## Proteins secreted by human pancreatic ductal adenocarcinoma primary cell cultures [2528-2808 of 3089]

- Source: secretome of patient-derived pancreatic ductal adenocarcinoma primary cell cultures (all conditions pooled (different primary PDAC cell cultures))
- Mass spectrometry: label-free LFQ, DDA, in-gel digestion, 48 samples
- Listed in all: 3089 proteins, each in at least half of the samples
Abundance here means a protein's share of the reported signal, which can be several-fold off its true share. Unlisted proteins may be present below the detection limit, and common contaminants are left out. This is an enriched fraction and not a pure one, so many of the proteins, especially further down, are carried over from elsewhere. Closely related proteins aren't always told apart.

Transcription elongation factor 1 homolog (ELOF1): 4 ppm, seen in 36 of 48; DNA topoisomerase 2-beta (TOP2B): 4 ppm, seen in 39 of 48; Lymphocyte function-associated antigen 3 (CD58): 4 ppm, seen in 35 of 48; Dynactin subunit 6 (DCTN6): 4 ppm, seen in 36 of 48; Splicing factor 3B subunit 6 (SF3B6): 4 ppm, seen in 29 of 48; Selenoprotein M (SELENOM): 4 ppm, seen in 25 of 48; Myelin protein zero-like protein 2 (MPZL2): 4 ppm, seen in 30 of 48; Histone H2A.V (H2AZ2/H2AZ1): 4 ppm, seen in 37 of 48; Protein max (MAX): 4 ppm, seen in 37 of 48; Clustered mitochondria protein homolog (CLUH): 4 ppm, seen in 34 of 48; Telomeric repeat-binding factor 2-interacting protein 1 (TERF2IP): 4 ppm, seen in 40 of 48; Platelet-derived growth factor subunit A (PDGFA): 4 ppm, seen in 39 of 48; SHC-transforming protein 1 (SHC1): 4 ppm, seen in 37 of 48; Reticulon-1 (RTN1): 4 ppm, seen in 44 of 48.
Nuclear pore complex protein Nup214 (NUP214): 4 ppm, seen in 41 of 48; Transmembrane protein 132A (TMEM132A): 4 ppm, seen in 44 of 48; Cathepsin F (CTSF): 4 ppm, seen in 40 of 48; Prolyl 3-hydroxylase OGFOD1 (OGFOD1): 4 ppm, seen in 41 of 48; Telomerase RNA component interacting RNase (TRIR): 3.9 ppm, seen in 43 of 48; Receptor-type tyrosine-protein phosphatase eta (PTPRJ): 3.9 ppm, seen in 36 of 48; Filamin-binding LIM protein 1 (FBLIM1): 3.9 ppm, seen in 37 of 48; DnaJ homolog subfamily C member 1 (DNAJC1): 3.9 ppm, seen in 37 of 48; AP-3 complex subunit mu-1 (AP3M1): 3.9 ppm, seen in 33 of 48; NADH dehydrogenase [ubiquinone] 1 alpha subcomplex subunit 7 (NDUFA7): 3.9 ppm, seen in 41 of 48; Pyruvate dehydrogenase E1 component subunit beta, mitochondrial (PDHB): 3.9 ppm, seen in 32 of 48; Ras-related protein Rab-10 (RAB10): 3.9 ppm, seen in 41 of 48; CWF19-like protein 1 (CWF19L1): 3.9 ppm, seen in 38 of 48; Ubiquitin-like protein ISG15 (ISG15): 3.9 ppm, seen in 39 of 48.
Palmitoyltransferase ZDHHC5 (ZDHHC5): 3.9 ppm, seen in 37 of 48; Thioredoxin-like protein 4A (TXNL4A): 3.9 ppm, seen in 34 of 48; Interferon-induced, double-stranded RNA-activated protein kinase (EIF2AK2): 3.8 ppm, seen in 36 of 48; Inverted formin-2 (INF2): 3.8 ppm, seen in 37 of 48; Cysteine-rich secretory protein LCCL domain-containing 2 (CRISPLD2): 3.8 ppm, seen in 31 of 48; D-glutamate cyclase, mitochondrial (DGLUCY): 3.8 ppm, seen in 37 of 48; N-acetyllactosaminide beta-1,6-N-acetylglucosaminyl-transferase (GCNT2): 3.8 ppm, seen in 29 of 48; Prostaglandin-H2 D-isomerase (PTGDS): 3.8 ppm, seen in 37 of 48; Matrilysin (MMP7): 3.8 ppm, seen in 32 of 48; Ras-related protein Rab-35 (RAB35): 3.8 ppm, seen in 43 of 48; Serine/threonine-protein kinase 3 (STK3): 3.8 ppm, seen in 35 of 48; Heat shock 70 kDa protein 14 (HSPA14): 3.8 ppm, seen in 36 of 48; Retinal dehydrogenase 2 (ALDH1A2): 3.8 ppm, seen in 25 of 48; Secretory carrier-associated membrane protein 1 (SCAMP1): 3.8 ppm, seen in 36 of 48.
Sorbin and SH3 domain-containing protein 1 (SORBS1): 3.8 ppm, seen in 34 of 48; Translational activator of cytochrome c oxidase 1 (TACO1): 3.8 ppm, seen in 27 of 48; Ankycorbin (RAI14): 3.8 ppm, seen in 41 of 48; Serine/threonine-protein phosphatase 6 regulatory subunit 1 (PPP6R1): 3.7 ppm, seen in 42 of 48; Translation initiation factor eIF2B subunit delta (EIF2B4): 3.7 ppm, seen in 42 of 48; Ubiquitin-conjugating enzyme E2 C (UBE2C): 3.7 ppm, seen in 34 of 48; Selenocysteine lyase (SCLY): 3.7 ppm, seen in 29 of 48; Secretogranin-2 (SCG2): 3.7 ppm, seen in 47 of 48; Survival motor neuron protein (SMN1): 3.7 ppm, seen in 36 of 48; Protein OS-9 (OS9): 3.7 ppm, seen in 37 of 48; Semaphorin-3A (SEMA3A): 3.7 ppm, seen in 37 of 48; Nectin-4 (NECTIN4): 3.7 ppm, seen in 27 of 48; Serine/threonine-protein kinase PRP4 homolog (PRP4K): 3.7 ppm, seen in 31 of 48; Syntaxin-binding protein 2 (STXBP2): 3.7 ppm, seen in 31 of 48.
Tubulin-specific chaperone E (TBCE): 3.7 ppm, seen in 33 of 48; Phosphatidylinositol 5-phosphate 4-kinase type-2 gamma (PIP4K2C): 3.6 ppm, seen in 39 of 48; La-related protein 4 (LARP4): 3.6 ppm, seen in 31 of 48; Exosome complex component MTR3 (EXOSC6): 3.6 ppm, seen in 36 of 48; Thiopurine S-methyltransferase (TPMT): 3.6 ppm, seen in 42 of 48; Matrilin-2 (MATN2): 3.6 ppm, seen in 33 of 48; Interferon regulatory factor 2-binding protein 2 (IRF2BP2): 3.6 ppm, seen in 43 of 48; Neprilysin (MME): 3.6 ppm, seen in 37 of 48; U3 small nucleolar RNA-interacting protein 2 (RRP9): 3.6 ppm, seen in 39 of 48; EARP and GARP complex-interacting protein 1 (EIPR1): 3.6 ppm, seen in 33 of 48; Rho guanine nucleotide exchange factor 5 (ARHGEF5): 3.6 ppm, seen in 44 of 48; Nitric oxide synthase-interacting protein (NOSIP): 3.6 ppm, seen in 31 of 48; Protein Red (IK): 3.6 ppm, seen in 40 of 48; Regulator of nonsense transcripts 3B (UPF3B): 3.6 ppm, seen in 47 of 48.
Methylated-DNA--protein-cysteine methyltransferase (MGMT): 3.6 ppm, seen in 31 of 48; Branched-chain-amino-acid aminotransferase, cytosolic (BCAT1): 3.6 ppm, seen in 25 of 48; Rho guanine nucleotide exchange factor 1 (ARHGEF1): 3.6 ppm, seen in 31 of 48; Ephrin type-A receptor 4 (EPHA4): 3.6 ppm, seen in 28 of 48; AN1-type zinc finger protein 1 (ZFAND1): 3.6 ppm, seen in 33 of 48; 2',5'-phosphodiesterase 12 (PDE12): 3.6 ppm, seen in 34 of 48; TATA element modulatory factor (TMF1): 3.6 ppm, seen in 40 of 48; Guanine nucleotide-binding protein G(I)/G(S)/G(O) subunit gamma-5 (GNG5): 3.5 ppm, seen in 39 of 48; E3 ubiquitin-protein ligase RBBP6 (RBBP6): 3.5 ppm, seen in 35 of 48; Death-inducer obliterator 1 (DIDO1): 3.5 ppm, seen in 44 of 48; Transcriptional regulator ATRX (ATRX): 3.5 ppm, seen in 33 of 48; Intersectin-1 (ITSN1): 3.5 ppm, seen in 45 of 48; Aldehyde dehydrogenase X, mitochondrial (ALDH1B1): 3.5 ppm, seen in 31 of 48; Targeting protein for Xklp2 (TPX2): 3.5 ppm, seen in 43 of 48.
Histamine N-methyltransferase (HNMT): 3.5 ppm, seen in 32 of 48; Protein farnesyltransferase subunit beta (FNTB): 3.5 ppm, seen in 25 of 48; Transcription elongation factor A protein-like 3 (TCEAL3/TCEAL5): 3.5 ppm, seen in 34 of 48; Heterogeneous nuclear ribonucleoprotein L-like (HNRNPLL): 3.5 ppm, seen in 38 of 48; Cell adhesion molecule 1 (CADM1): 3.5 ppm, seen in 24 of 48; Poly(A) polymerase alpha (PAPOLA): 3.5 ppm, seen in 38 of 48; Zinc finger protein 638 (ZNF638): 3.5 ppm, seen in 30 of 48; 2,4-dienoyl-CoA reductase [(3E)-enoyl-CoA-producing], mitochondrial (DECR1): 3.5 ppm, seen in 36 of 48; Protein GOLM2 (GOLM2): 3.5 ppm, seen in 43 of 48; Interleukin-6 receptor subunit alpha (IL6R): 3.5 ppm, seen in 33 of 48; pre-rRNA 2'-O-ribose RNA methyltransferase FTSJ3 (FTSJ3): 3.5 ppm, seen in 31 of 48; Secernin-2 (SCRN2): 3.5 ppm, seen in 34 of 48; Ribose-phosphate pyrophosphokinase 2 (PRPS2): 3.5 ppm, seen in 37 of 48; Tumor necrosis factor receptor superfamily member 10B (TNFRSF10B): 3.5 ppm, seen in 35 of 48.
Protein disulfide isomerase CRELD1 (CRELD1): 3.5 ppm, seen in 31 of 48; Periphilin-1 (PPHLN1): 3.5 ppm, seen in 40 of 48; Ras-related protein Rap-2b (RAP2B): 3.5 ppm, seen in 38 of 48; SWI/SNF-related matrix-associated actin-dependent regulator of chromatin subfamily E member 1 (SMARCE1): 3.4 ppm, seen in 33 of 48; Latent-transforming growth factor beta-binding protein 2 (LTBP2): 3.4 ppm, seen in 36 of 48; U3 small nucleolar RNA-associated protein 14 homolog A (UTP14A): 3.4 ppm, seen in 33 of 48; Sortilin-related receptor (SORL1): 3.4 ppm, seen in 36 of 48; U4/U6 small nuclear ribonucleoprotein Prp3 (PRPF3): 3.4 ppm, seen in 37 of 48; Methylthioribose-1-phosphate isomerase (MRI1): 3.4 ppm, seen in 34 of 48; Iron-sulfur cluster assembly enzyme ISCU (ISCU): 3.4 ppm, seen in 26 of 48; Ly6/PLAUR domain-containing protein 3 (LYPD3): 3.4 ppm, seen in 38 of 48; Matrix-remodeling-associated protein 5 (MXRA5): 3.4 ppm, seen in 32 of 48; Pseudouridylate synthase RPUSD2 (RPUSD2): 3.4 ppm, seen in 36 of 48; Cleavage and polyadenylation specificity factor subunit 1 (CPSF1): 3.3 ppm, seen in 33 of 48.
Cysteine and glycine-rich protein 2 (CSRP2): 3.3 ppm, seen in 35 of 48; Carbohydrate sulfotransferase 11 (CHST11): 3.3 ppm, seen in 31 of 48; Calbindin (CALB1): 3.3 ppm, seen in 32 of 48; Signal peptide peptidase-like 2A (SPPL2A): 3.3 ppm, seen in 27 of 48; UPF0489 protein C5orf22 (C5orf22): 3.3 ppm, seen in 28 of 48; Glycine amidinotransferase, mitochondrial (GATM): 3.3 ppm, seen in 24 of 48; Cleavage and polyadenylation specificity factor subunit 3 (CPSF3): 3.3 ppm, seen in 36 of 48; MICOS complex subunit MIC19 (CHCHD3): 3.3 ppm, seen in 45 of 48; Matrilin-3 (MATN3): 3.3 ppm, seen in 31 of 48; Tumor necrosis factor receptor superfamily member 6 (FAS): 3.3 ppm, seen in 37 of 48; Formin-binding protein 1-like (FNBP1L): 3.3 ppm, seen in 38 of 48; AMP deaminase 2 (AMPD2): 3.3 ppm, seen in 39 of 48; NHS-like protein 3 (NHSL3): 3.3 ppm, seen in 37 of 48; Ubiquitin-associated protein 2 (UBAP2): 3.3 ppm, seen in 34 of 48.
Optineurin (OPTN): 3.3 ppm, seen in 35 of 48; Cytoplasmic 60S subunit biogenesis factor ZNF622 (ZNF622): 3.3 ppm, seen in 39 of 48; Collagen alpha-1(VIII) chain (COL8A1): 3.3 ppm, seen in 27 of 48; Coatomer subunit gamma-2 (COPG2): 3.3 ppm, seen in 34 of 48; Procollagen C-endopeptidase enhancer 2 (PCOLCE2): 3.2 ppm, seen in 37 of 48; Acetyl-coenzyme A synthetase, cytoplasmic (ACSS2): 3.2 ppm, seen in 37 of 48; Serine/threonine-protein kinase VRK1 (VRK1): 3.2 ppm, seen in 31 of 48; Serine/threonine-protein kinase TAO3 (TAOK3): 3.2 ppm, seen in 43 of 48; Selenoprotein P (SELENOP): 3.2 ppm, seen in 26 of 48; Prolyl 4-hydroxylase subunit alpha-2 (P4HA2): 3.2 ppm, seen in 34 of 48; Ribosomal protein uL3-like (RPL3L): 3.2 ppm, seen in 44 of 48; Shootin-1 (SHTN1): 3.2 ppm, seen in 39 of 48; Bis(5'-adenosyl)-triphosphatase ENPP4 (ENPP4): 3.2 ppm, seen in 29 of 48; Adhesion G protein-coupled receptor E5 (ADGRE5): 3.2 ppm, seen in 31 of 48.
Replication termination factor 2 (RTF2): 3.2 ppm, seen in 31 of 48; EMILIN-2 (EMILIN2): 3.2 ppm, seen in 34 of 48; Palladin (PALLD): 3.2 ppm, seen in 41 of 48; Low-density lipoprotein receptor-related protein 8 (LRP8): 3.2 ppm, seen in 43 of 48; Endothelin-converting enzyme 1 (ECE1): 3.2 ppm, seen in 34 of 48; Low-density lipoprotein receptor-related protein 11 (LRP11): 3.2 ppm, seen in 35 of 48; Cytosolic Fe-S cluster assembly factor NUBP1 (NUBP1): 3.2 ppm, seen in 30 of 48; La-related protein 7 (LARP7): 3.2 ppm, seen in 38 of 48; Protein FAM177A1 (FAM177A1): 3.1 ppm, seen in 35 of 48; Phosphoprotein associated with glycosphingolipid-enriched microdomains 1 (PAG1): 3.1 ppm, seen in 30 of 48; Deoxynucleoside triphosphate triphosphohydrolase SAMHD1 (SAMHD1): 3.1 ppm, seen in 32 of 48; Arylsulfatase B (ARSB): 3.1 ppm, seen in 32 of 48; Haloacid dehalogenase-like hydrolase domain-containing protein 3 (HDHD3): 3.1 ppm, seen in 37 of 48; Signal recognition particle receptor subunit alpha (SRPRA): 3.1 ppm, seen in 43 of 48.
Golgi SNAP receptor complex member 1 (GOSR1): 3.1 ppm, seen in 28 of 48; Protein O-glucosyltransferase 3 (POGLUT3): 3.1 ppm, seen in 30 of 48; ADP-ribosylation factor GTPase-activating protein 1 (ARFGAP1): 3.1 ppm, seen in 32 of 48; Alpha-2-macroglobulin-like protein 1 (A2ML1): 3.1 ppm; E3 ubiquitin-protein ligase ZFP91 (ZFP91): 3.1 ppm, seen in 38 of 48; von Willebrand factor A domain-containing protein 1 (VWA1): 3.1 ppm, seen in 33 of 48; Disks large homolog 3 (DLG3): 3.1 ppm, seen in 29 of 48; Zinc finger protein 330 (ZNF330): 3.1 ppm, seen in 43 of 48; Stomatin (STOM): 3 ppm, seen in 33 of 48; Vacuolar protein sorting-associated protein 26B (VPS26B): 3 ppm, seen in 40 of 48; ATP-binding cassette sub-family F member 2 (ABCF2): 3 ppm, seen in 38 of 48; Pyrroline-5-carboxylate reductase 3 (PYCR3): 3 ppm, seen in 39 of 48; Receptor tyrosine-protein kinase erbB-3 (ERBB3): 3 ppm, seen in 30 of 48; Phosphoribosyl pyrophosphate synthase-associated protein 2 (PRPSAP2): 3 ppm, seen in 25 of 48.
SH3 domain-binding glutamic acid-rich protein (SH3BGR): 3 ppm, seen in 30 of 48; WD repeat and HMG-box DNA-binding protein 1 (WDHD1): 3 ppm, seen in 40 of 48; Leucine zipper protein 1 (LUZP1): 3 ppm, seen in 39 of 48; Glucose-induced degradation protein 8 homolog (GID8): 3 ppm, seen in 31 of 48; CDGSH iron-sulfur domain-containing protein 1 (CISD1): 3 ppm, seen in 42 of 48; Centrosomal protein of 170 kDa (CEP170): 3 ppm, seen in 33 of 48; Dihydropyrimidine dehydrogenase [NADP(+)] (DPYD): 3 ppm, seen in 44 of 48; PDZ and LIM domain protein 2 (PDLIM2): 3 ppm, seen in 30 of 48; Uridine 5'-monophosphate synthase (UMPS): 3 ppm, seen in 28 of 48; Retinol-binding protein 1 (RBP1): 2.9 ppm, seen in 42 of 48; Spondin-2 (SPON2): 2.9 ppm, seen in 29 of 48; Plasma membrane calcium-transporting ATPase 1 (ATP2B1): 2.9 ppm, seen in 34 of 48; Unconventional myosin-VI (MYO6): 2.9 ppm, seen in 27 of 48; Rho guanine nucleotide exchange factor 2 (ARHGEF2): 2.9 ppm, seen in 34 of 48.
Mitochondrial-processing peptidase subunit beta (PMPCB): 2.9 ppm, seen in 33 of 48; DnaJ homolog subfamily C member 7 (DNAJC7): 2.9 ppm, seen in 39 of 48; Solute carrier family 38 member 10 (SLC38A10): 2.9 ppm, seen in 28 of 48; Dynein axonemal assembly factor 10 (DNAAF10): 2.9 ppm, seen in 27 of 48; Ubiquitin-conjugating enzyme E2 E2 (UBE2E2/UBE2E3): 2.9 ppm, seen in 25 of 48; Transmembrane protein 106B (TMEM106B): 2.9 ppm, seen in 36 of 48; RUN and FYVE domain-containing protein 1 (RUFY1): 2.9 ppm, seen in 32 of 48; Phospholipase A-2-activating protein (PLAA): 2.8 ppm, seen in 36 of 48; Nibrin (NBN): 2.8 ppm, seen in 44 of 48; CDKN2A-interacting protein (CDKN2AIP): 2.8 ppm, seen in 36 of 48; 1-phosphatidylinositol 4,5-bisphosphate phosphodiesterase epsilon-1 (PLCE1): 2.8 ppm, seen in 33 of 48; UPF0696 protein C11orf68 (C11orf68): 2.8 ppm, seen in 34 of 48; Metallothionein-1A (MT1A): 2.8 ppm, seen in 31 of 48; Methionine synthase (MTR): 2.8 ppm, seen in 33 of 48.
Probable ATP-dependent RNA helicase DDX47 (DDX47): 2.8 ppm, seen in 30 of 48; Ephrin type-B receptor 2 (EPHB2): 2.8 ppm, seen in 37 of 48; Septin-6 (SEPTIN6): 2.8 ppm, seen in 32 of 48; 2-oxoglutarate dehydrogenase complex component E1 (OGDH): 2.8 ppm, seen in 28 of 48; Phosphatidylinositol 5-phosphate 4-kinase type-2 beta (PIP4K2B): 2.8 ppm, seen in 43 of 48; Tyrosine-protein phosphatase non-receptor type 1 (PTPN1): 2.8 ppm, seen in 35 of 48; Mitochondrial 10-formyltetrahydrofolate dehydrogenase (ALDH1L2): 2.8 ppm, seen in 26 of 48; E3 ubiquitin-protein ligase ARIH2 (ARIH2): 2.8 ppm, seen in 44 of 48; A disintegrin and metalloproteinase with thrombospondin motifs 1 (ADAMTS1): 2.8 ppm, seen in 26 of 48; Mitochondrial enolase superfamily member 1 (ENOSF1): 2.8 ppm, seen in 33 of 48; Collagen triple helix repeat-containing protein 1 (CTHRC1): 2.8 ppm, seen in 27 of 48; Tyrosine-protein kinase ABL1 (ABL1): 2.7 ppm, seen in 31 of 48; E3 ubiquitin-protein ligase BRE1B (RNF40): 2.7 ppm, seen in 29 of 48; Dynein light chain Tctex-type 3 (DYNLT3): 2.7 ppm, seen in 28 of 48.
Netrin-4 (NTN4): 2.7 ppm, seen in 35 of 48; Ubiquitin-conjugating enzyme E2 E1 (UBE2E1): 2.7 ppm, seen in 40 of 48; PDZ domain-containing protein GIPC2 (GIPC2): 2.7 ppm, seen in 25 of 48; Unconventional myosin-Ib (MYO1B): 2.7 ppm, seen in 31 of 48; Protein ELYS (AHCTF1): 2.7 ppm, seen in 35 of 48; Lymphocyte antigen 75 (LY75): 2.7 ppm, seen in 39 of 48; Annexin A7 (ANXA7): 2.7 ppm, seen in 39 of 48; Target of Nesh-SH3 (ABI3BP): 2.7 ppm, seen in 34 of 48; Homeobox protein cut-like 1 (CUX1): 2.7 ppm, seen in 37 of 48; Ribosomal RNA processing protein 1 homolog B (RRP1B): 2.6 ppm, seen in 31 of 48; Tetratricopeptide repeat protein 38 (TTC38): 2.6 ppm, seen in 36 of 48; Chondroitin sulfate proteoglycan 4 (CSPG4): 2.6 ppm, seen in 32 of 48; Kinesin-like protein KIF21A (KIF21A): 2.6 ppm, seen in 29 of 48; Spectrin beta chain, non-erythrocytic 2 (SPTBN2): 2.6 ppm, seen in 31 of 48.
Maleylacetoacetate isomerase (GSTZ1): 2.6 ppm, seen in 29 of 48; Transcriptional repressor protein YY1 (YY1): 2.6 ppm, seen in 41 of 48; Exosome complex exonuclease RRP44 (DIS3): 2.6 ppm, seen in 37 of 48; Beta-arrestin-1 (ARRB1): 2.6 ppm, seen in 32 of 48; Cyclin-dependent kinase 11A (CDK11A/CDK11B): 2.6 ppm, seen in 27 of 48; Rho-related GTP-binding protein RhoG (RHOG): 2.6 ppm, seen in 37 of 48; Tumor necrosis factor receptor superfamily member 11B (TNFRSF11B): 2.6 ppm, seen in 33 of 48; Meteorin-like protein (METRNL): 2.6 ppm, seen in 28 of 48; Vesicle-associated membrane protein 7 (VAMP7): 2.5 ppm, seen in 36 of 48; Thyroid receptor-interacting protein 6 (TRIP6): 2.5 ppm, seen in 32 of 48; DNA damage-binding protein 2 (DDB2): 2.5 ppm, seen in 30 of 48; RNA polymerase II-associated factor 1 homolog (PAF1): 2.5 ppm, seen in 36 of 48; PDZ and LIM domain protein 3 (PDLIM3): 2.5 ppm, seen in 24 of 48; Gamma-glutamylaminecyclotransferase (GGACT): 2.5 ppm, seen in 33 of 48.
1-phosphatidylinositol 4,5-bisphosphate phosphodiesterase gamma-1 (PLCG1): 2.5 ppm, seen in 28 of 48; ADP-ribosylation factor GTPase-activating protein 2 (ARFGAP2): 2.5 ppm, seen in 24 of 48; GDP-fucose protein O-fucosyltransferase 2 (POFUT2): 2.4 ppm, seen in 37 of 48; U4/U6.U5 small nuclear ribonucleoprotein 27 kDa protein (SNRNP27): 2.4 ppm, seen in 32 of 48; FERM, ARHGEF and pleckstrin domain-containing protein 2 (FARP2): 2.4 ppm, seen in 28 of 48; Iduronate 2-sulfatase (IDS): 2.4 ppm, seen in 36 of 48; Exosome complex component RRP42 (EXOSC7): 2.4 ppm, seen in 32 of 48; Caspase-8 (CASP8): 2.4 ppm, seen in 29 of 48; Proteasomal ATPase-associated factor 1 (PAAF1): 2.4 ppm, seen in 28 of 48; GRB10-interacting GYF protein 2 (GIGYF2): 2.4 ppm, seen in 31 of 48; Mitochondrial peptide methionine sulfoxide reductase (MSRA): 2.4 ppm, seen in 25 of 48; Nuclear pore glycoprotein p62 (NUP62): 2.4 ppm, seen in 36 of 48; Collagen alpha-1(III) chain (COL3A1): 2.4 ppm, seen in 36 of 48; MTOR-associated protein MEAK7 (MEAK7): 2.4 ppm, seen in 29 of 48.
RNA-binding protein 4 (RBM4/RBM4B): 2.4 ppm, seen in 35 of 48; Kinesin-like protein KIF23 (KIF23): 2.4 ppm, seen in 27 of 48; Zinc finger matrin-type protein 2 (ZMAT2): 2.4 ppm, seen in 41 of 48; Nectin-3 (NECTIN3): 2.4 ppm, seen in 26 of 48; Beta-1,4-galactosyltransferase 4 (B4GALT4): 2.4 ppm, seen in 27 of 48; Queuine tRNA-ribosyltransferase catalytic subunit 1 (QTRT1): 2.3 ppm, seen in 29 of 48; Protein phosphatase 1F (PPM1F): 2.3 ppm, seen in 27 of 48; MORF4 family-associated protein 1 (MRFAP1): 2.3 ppm, seen in 33 of 48; 15-hydroxyprostaglandin dehydrogenase [NAD(+)] (HPGD): 2.3 ppm, seen in 28 of 48; N-myc-interactor (NMI): 2.3 ppm, seen in 32 of 48; Polymerase delta-interacting protein 3 (POLDIP3): 2.3 ppm, seen in 35 of 48; Polypeptide N-acetylgalactosaminyltransferase 5 (GALNT5): 2.3 ppm, seen in 34 of 48; DNA-directed RNA polymerase II subunit RPB2 (POLR2B): 2.3 ppm, seen in 29 of 48; Transmembrane protein 59 (TMEM59): 2.3 ppm, seen in 38 of 48.
Endothelin-1 (EDN1): 2.3 ppm, seen in 39 of 48; Thiosulfate sulfurtransferase (TST): 2.3 ppm, seen in 35 of 48; Ceramide transfer protein (CERT1): 2.3 ppm, seen in 32 of 48; Nidogen-2 (NID2): 2.3 ppm, seen in 28 of 48; Uridine phosphorylase 1 (UPP1): 2.3 ppm, seen in 33 of 48; Cation-dependent mannose-6-phosphate receptor (M6PR): 2.3 ppm, seen in 25 of 48; Protein arginine N-methyltransferase 3 (PRMT3): 2.3 ppm, seen in 32 of 48; RNA-binding protein FXR2 (FXR2): 2.3 ppm, seen in 46 of 48; ATPase family AAA domain-containing protein 3B (ATAD3B): 2.3 ppm, seen in 42 of 48; Arf-GAP with coiled-coil, ANK repeat and PH domain-containing protein 2 (ACAP2): 2.3 ppm, seen in 36 of 48; Phosducin-like protein 3 (PDCL3): 2.3 ppm, seen in 26 of 48; Insulin-like growth factor 2 mRNA-binding protein 2 (IGF2BP2): 2.3 ppm, seen in 28 of 48; Splicing regulator SDE2 (SDE2): 2.3 ppm, seen in 38 of 48; MICOS complex subunit MIC27 (APOOL): 2.2 ppm, seen in 29 of 48.
PHD finger protein 6 (PHF6): 2.2 ppm, seen in 41 of 48.